XP_020955502.1 (histone H2B type 1-J) in Sus scrofa

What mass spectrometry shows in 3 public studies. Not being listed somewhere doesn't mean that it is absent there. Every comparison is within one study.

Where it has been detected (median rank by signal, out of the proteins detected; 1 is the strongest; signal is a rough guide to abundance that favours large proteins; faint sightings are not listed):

- muscle satellite cells	no. 52 of 2700 (1 study)
- heart	no. 110 of 1300 (2 studies, 67 to 160)

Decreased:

- satellite cells isolated from skeletal muscle of 3-day-old pigs and expanded in culture | differentiated vs proliferating, DMD | 2.3x (n=4)